Title: Conserved oligomeric Golgi complex subunit 4 (COG4) in Sus scrofa

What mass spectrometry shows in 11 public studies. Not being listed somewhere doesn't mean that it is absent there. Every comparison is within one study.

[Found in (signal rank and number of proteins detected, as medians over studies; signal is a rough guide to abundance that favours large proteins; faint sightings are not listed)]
• pancreas	rank 1800 of 6500 (2 studies)
• pituitary gland	rank 2300 of 6400 (1 study)
• endometrium	rank 2300 of 5100 (1 study)
• granulosa cells	rank 2000 of 3700 (2 studies, 1500 to 2500)
• duodenum	rank 2400 of 3500 (1 study)
• anterior pituitary cells	rank 3400 of 6400 (1 study)
• pancreatic ductal organoids	rank 3900 of 8300 (1 study)
• liver	rank 3200 of 5600 (1 study)
• lung	rank 4000 of 6100 (1 study)